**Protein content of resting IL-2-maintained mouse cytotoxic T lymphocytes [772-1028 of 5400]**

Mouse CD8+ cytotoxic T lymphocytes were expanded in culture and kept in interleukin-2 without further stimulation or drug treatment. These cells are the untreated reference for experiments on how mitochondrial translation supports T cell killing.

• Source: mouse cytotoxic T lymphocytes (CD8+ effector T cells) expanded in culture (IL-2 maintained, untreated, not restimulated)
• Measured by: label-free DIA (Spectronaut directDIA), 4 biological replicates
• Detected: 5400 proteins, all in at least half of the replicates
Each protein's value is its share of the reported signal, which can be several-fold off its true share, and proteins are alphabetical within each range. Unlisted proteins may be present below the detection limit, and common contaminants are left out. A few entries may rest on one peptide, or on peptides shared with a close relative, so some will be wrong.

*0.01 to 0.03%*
gene	name
Aacs	Acetoacetyl-CoA synthetase
Abracl	Costars family protein ABRACL
Acaa1a	3-ketoacyl-CoA thiolase A, peroxisomal
Acaa2	3-ketoacyl-CoA thiolase, mitochondrial
Acap1	Arf-GAP with coiled-coil, ANK repeat and PH domain-containing protein 1
Acin1	Apoptotic chromatin condensation inducer in the nucleus
Acsl5	Long-chain-fatty-acid--CoA ligase 5
Adsl	Adenylosuccinate lyase
Aimp2	Aminoacyl tRNA synthase complex-interacting multifunctional protein 2
Aip	AH receptor-interacting protein
Ankfy1	Rabankyrin-5
Ankrd44	Serine/threonine-protein phosphatase 6 regulatory ankyrin repeat subunit B
Anxa11	Annexin A11
Anxa7	Annexin A7
Ap1m1	AP-1 complex subunit mu-1
Ap2m1	AP-2 complex subunit mu
Apex1	DNA repair nuclease/redox regulator APEX1
Apobec3	DNA dC->dU-editing enzyme APOBEC-3
Arf5	ADP-ribosylation factor 5
Arf6	ADP-ribosylation factor 6
Arhgap45	Rho GTPase-activating protein 45
Arhgef2	Rho guanine nucleotide exchange factor 2
Arhgef6	Rho guanine nucleotide exchange factor 6
Arl6ip5	PRA1 family protein 3
Atp5f1c	ATP synthase F(1) complex subunit gamma, mitochondrial
Atp5f1d	ATP synthase F(1) complex subunit delta, mitochondrial
Atp6v1b2	V-type proton ATPase subunit B, brain isoform
Atxn2l	Ataxin-2-like protein
Bax	Apoptosis regulator BAX
Bcap31	B-cell receptor-associated protein 31
Bclaf1	Bcl-2-associated transcription factor 1
Bub1	Mitotic checkpoint serine/threonine-protein kinase BUB1
Bub3	Mitotic checkpoint protein BUB3
Capns1	Calpain small subunit 1
Cat	Catalase
Cbx5	Chromobox protein homolog 5
Ccar2	Cell cycle and apoptosis regulator protein 2
Ccdc88b	Coiled-coil domain-containing protein 88B
Cd2	T-cell surface antigen CD2
Cd47	Leukocyte surface antigen CD47
Cd48	CD48 antigen
Cdc5l	Cell division cycle 5-like protein
Celf2	CUGBP Elav-like family member 2
Chmp4b	Charged multivesicular body protein 4b
Ckb	Creatine kinase B-type
Clic4	Chloride intracellular channel protein 4
Clta	Clathrin light chain A
Cnn2	Calponin-2
Cnot1	CCR4-NOT transcription complex subunit 1
Cops4	COP9 signalosome complex subunit 4
Coro1b	Coronin-1B
Cox6b1	Cytochrome c oxidase subunit 6B1
Cox6c	Cytochrome c oxidase subunit 6C
Csnk2a1	Casein kinase II subunit alpha
Ctbp1	C-terminal-binding protein 1
Cyb5b	Cytochrome b5 type B
Dazap1	DAZ-associated protein 1
Dctn2	Dynactin subunit 2
Ddx18	ATP-dependent RNA helicase DDX18
Ddx42	ATP-dependent RNA helicase DDX42
Dhfr	Dihydrofolate reductase
Dkc1	H/ACA ribonucleoprotein complex subunit DKC1
Dlat	Dihydrolipoyllysine-residue acetyltransferase component of pyruvate dehydrogenase complex, mitochondrial
Dld	Dihydrolipoyl dehydrogenase, mitochondrial
Dnajc2	DnaJ homolog subfamily C member 2
Dnajc7	DnaJ homolog subfamily C member 7
Dnm2	Dynamin-2
Dock10	Dedicator of cytokinesis protein 10
Edc4	Enhancer of mRNA-decapping protein 4
Eif1	Eukaryotic translation initiation factor 1
Eif1a	Eukaryotic translation initiation factor 1A
Eif2a	Eukaryotic translation initiation factor 2A
Eif3f	Eukaryotic translation initiation factor 3 subunit F
Eif3g	Eukaryotic translation initiation factor 3 subunit G
Eif4e	Eukaryotic translation initiation factor 4E
Eif4h	Eukaryotic translation initiation factor 4H
Eif6	Eukaryotic translation initiation factor 6
Elmo1	Engulfment and cell motility protein 1
Erh	Enhancer of rudimentary homolog
Erp44	Endoplasmic reticulum resident protein 44
Evl	Ena/VASP-like protein
FAM120A	Constitutive coactivator of PPAR-gamma-like protein 1
Fam162a	Protein FAM162A
Flii	Protein flightless-1 homolog
G6pdx	Glucose-6-phosphate 1-dehydrogenase X
Gapvd1	GTPase-activating protein and VPS9 domain-containing protein 1
Gbp7	Guanylate-binding protein 7
Gfpt1	Glutamine--fructose-6-phosphate aminotransferase [isomerizing] 1
Glipr2	Golgi-associated plant pathogenesis-related protein 1
Glod4	Glyoxalase domain-containing protein 4
Gmfb	Glia maturation factor beta
Gnb1	Guanine nucleotide-binding protein G(I)/G(S)/G(T) subunit beta-1
Grap2	GRB2-related adaptor protein 2
Grb2	Growth factor receptor-bound protein 2
Grk2	Beta-adrenergic receptor kinase 1
Gtpbp4	GTP-binding protein 4
Hadha	Trifunctional enzyme subunit alpha, mitochondrial
Hadhb	Trifunctional enzyme subunit beta, mitochondrial
Hnrnpul1	Heterogeneous nuclear ribonucleoprotein U-like protein 1
Hsd17b10	3-hydroxyacyl-CoA dehydrogenase type-2
Huwe1	E3 ubiquitin-protein ligase HUWE1
Ide	Insulin-degrading enzyme
Ifitm2	Interferon-induced transmembrane protein 2
Igf2r	Cation-independent mannose-6-phosphate receptor
Il16	Pro-interleukin-16
Il2ra	Interleukin-2 receptor subunit alpha
Ilf2	Interleukin enhancer-binding factor 2
Ilf3	Interleukin enhancer-binding factor 3
Impa1	Inositol monophosphatase 1
Iqgap2	Ras GTPase-activating-like protein IQGAP2
Isyna1	Inositol-3-phosphate synthase 1
Kcnab2	Voltage-gated potassium channel subunit beta-2
Kif15	Kinesin-like protein KIF15
Kpna3	Importin subunit alpha-4
Lcp2	Lymphocyte cytosolic protein 2
Lgals3bp	Galectin-3-binding protein
Lmnb2	Lamin-B2
Lrrc8c	Volume-regulated anion channel subunit LRRC8C
Lrrfip1	Leucine-rich repeat flightless-interacting protein 1
Lss	Lanosterol synthase
Lypla2	Acyl-protein thioesterase 2
Macf1	Microtubule-actin cross-linking factor 1, isoforms 1/2/3/4
Magoh	Protein mago nashi homolog
Mbnl1	Muscleblind-like protein 1
Mical1	[F-actin]-monooxygenase MICAL1
Mogs	Mannosyl-oligosaccharide glucosidase
Mri1	Methylthioribose-1-phosphate isomerase
Msh2	DNA mismatch repair protein Msh2
Msh6	DNA mismatch repair protein Msh6
Mtap	S-methyl-5'-thioadenosine phosphorylase
Mtdh	Protein LYRIC
Mtrex	Exosome RNA helicase MTR4
Mvp	Major vault protein
Nans	N-acetylneuraminate-9-phosphate synthase
Napa	Alpha-soluble NSF attachment protein
Nat10	RNA cytidine acetyltransferase
Nbeal2	Neurobeachin-like protein 2
Ndufs1	NADH-ubiquinone oxidoreductase 75 kDa subunit, mitochondrial
Nfatc2	Nuclear factor of activated T-cells, cytoplasmic 2
Nmt1	Glycylpeptide N-tetradecanoyltransferase 1
Nomo1	BOS complex subunit NOMO1
Npc2	NPC intracellular cholesterol transporter 2
Npepps	Puromycin-sensitive aminopeptidase
Nrdc	Nardilysin
Nsf	Vesicle-fusing ATPase
Nudt5	ADP-sugar pyrophosphatase
Nup133	Nuclear pore complex protein Nup133
Nup155	Nuclear pore complex protein Nup155
Nup214	Nuclear pore complex protein Nup214
Oat	Ornithine aminotransferase, mitochondrial
Ogt	UDP-N-acetylglucosamine--peptide N-acetylglucosaminyltransferase 110 kDa subunit
Oxct1	Succinyl-CoA:3-ketoacid coenzyme A transferase 1, mitochondrial
Oxsr1	Serine/threonine-protein kinase OSR1
Pc	Pyruvate carboxylase, mitochondrial
Pdcd10	Programmed cell death protein 10
Pdcd4	Programmed cell death protein 4
Pdcd5	Programmed cell death protein 5
Pdha1	Pyruvate dehydrogenase E1 component subunit alpha, somatic form, mitochondrial
Pdlim1	PDZ and LIM domain protein 1
Pfdn2	Prefoldin subunit 2
Plaa	Phospholipase A-2-activating protein
Pld3	5'-3' exonuclease PLD3
Plin3	Perilipin-3
Pold1	DNA polymerase delta catalytic subunit
Polr2b	DNA-directed RNA polymerase II subunit RPB2
Ppm1g	Protein phosphatase 1G
Ppp1r10	Serine/threonine-protein phosphatase 1 regulatory subunit 10
Prdx3	Thioredoxin-dependent peroxide reductase, mitochondrial
Prkar1a	cAMP-dependent protein kinase type I-alpha regulatory subunit
Prpf6	Pre-mRNA-processing factor 6
Prrc2c	Protein PRRC2C
Psmb7	Proteasome subunit beta type-7
Psmd14	26S proteasome non-ATPase regulatory subunit 14
Psmd4	26S proteasome non-ATPase regulatory subunit 4
Psmd7	26S proteasome non-ATPase regulatory subunit 7
Pspc1	Paraspeckle component 1
Pstpip1	Proline-serine-threonine phosphatase-interacting protein 1
Ptbp3	Polypyrimidine tract-binding protein 3
Ptpa	Serine/threonine-protein phosphatase 2A activator
Ptpn1	Tyrosine-protein phosphatase non-receptor type 1
Pycard	Apoptosis-associated speck-like protein containing a CARD
Pygb	Glycogen phosphorylase, brain form
Pygl	Glycogen phosphorylase, liver form
Rab2a	Ras-related protein Rab-2A
Rab8a	Ras-related protein Rab-8A
Raver1	Ribonucleoprotein PTB-binding 1
Rhog	Rho-related GTP-binding protein RhoG
Rnpep	Aminopeptidase B
Rplp1	Large ribosomal subunit protein P1
Rps29	Small ribosomal subunit protein uS14
Rps6ka3	Ribosomal protein S6 kinase alpha-3
Rrbp1	Ribosome-binding protein 1
Rrm2	Ribonucleoside-diphosphate reductase subunit M2
Rrp12	RRP12-like protein
S100a13	Protein S100-A13
Sec13	Protein SEC13 homolog
Sec24c	Sec24-related gene family, member C (S. cerevisiae)
Serpinb6	Serpin B6
Sf3a3	Splicing factor 3A subunit 3
Sh3bp1	SH3 domain-binding protein 1
Shmt1	Serine hydroxymethyltransferase, cytosolic
Skp1	S-phase kinase-associated protein 1
Slc16a3	Monocarboxylate transporter 4
Slc25a12	Electrogenic aspartate/glutamate antiporter SLC25A12, mitochondrial
Slc7a5	Large neutral amino acids transporter small subunit 1
Smarca4	SWI/SNF-related matrix-associated actin-dependent regulator of chromatin subfamily A member 4
Smu1	WD40 repeat-containing protein SMU1
Snrnp70	U1 small nuclear ribonucleoprotein 70 kDa
Snrpa1	U2 small nuclear ribonucleoprotein A'
Snrpd1	Small nuclear ribonucleoprotein Sm D1
Snrpf	Small nuclear ribonucleoprotein F
Son	Protein SON
Srp54	Signal recognition particle subunit SRP54
Srp9	Signal recognition particle 9 kDa protein
Srsf6	Serine/arginine-rich splicing factor 6
Ssr4	Translocon-associated protein subunit delta
Stat5b	Signal transducer and activator of transcription 5B
Stoml2	Stomatin-like protein 2, mitochondrial
Stt3a	Dolichyl-diphosphooligosaccharide--protein glycosyltransferase subunit STT3A
Suclg1	Succinate--CoA ligase [ADP/GDP-forming] subunit alpha, mitochondrial
Supt5h	Transcription elongation factor SPT5
Supt6h	Transcription elongation factor SPT6
Taok3	Serine/threonine-protein kinase TAO3
Tcea1	Transcription elongation factor A protein 1
Tcerg1	Transcription elongation regulator 1
Tgtp2/Tgtp1	T-cell-specific guanine nucleotide triphosphate-binding protein 2
Thop1	Thimet oligopeptidase
Tma7	Translation machinery-associated protein 7
Tmed10	Transmembrane emp24 domain-containing protein 10
Tmod3	Tropomodulin-3
Tomm34	Mitochondrial import receptor subunit TOM34
Tomm40	Mitochondrial import receptor subunit TOM40 homolog
Top1	DNA topoisomerase 1
Tra2b	Transformer-2 protein homolog beta
Tsn	Translin
Uba6	Ubiquitin-like modifier-activating enzyme 6
Ubap2l	Ubiquitin-associated protein 2-like
Ube2m	NEDD8-conjugating enzyme Ubc12
Ubr4	E3 ubiquitin-protein ligase UBR4
Ubtf	Nucleolar transcription factor 1
Uchl3	Ubiquitin carboxyl-terminal hydrolase isozyme L3
Uchl5	Ubiquitin carboxyl-terminal hydrolase isozyme L5
Uhrf1	E3 ubiquitin-protein ligase UHRF1
Unc13d	Protein unc-13 homolog D
Uqcrc1	Cytochrome b-c1 complex subunit 1, mitochondrial
Uso1	General vesicular transport factor p115
Usp7	Ubiquitin carboxyl-terminal hydrolase 7
Usp9x	Ubiquitin carboxyl-terminal hydrolase 9X
Vapa	Vesicle-associated membrane protein-associated protein A
Vav1	Proto-oncogene vav
Vps35	Vacuolar protein sorting-associated protein 35
Vrk1	Serine/threonine-protein kinase VRK1
Wipf1	WAS/WASL-interacting protein family member 1
Wnk1	Serine/threonine-protein kinase WNK1
Xpnpep1	Xaa-Pro aminopeptidase 1
Xpo7	Exportin-7
Zyx	Zyxin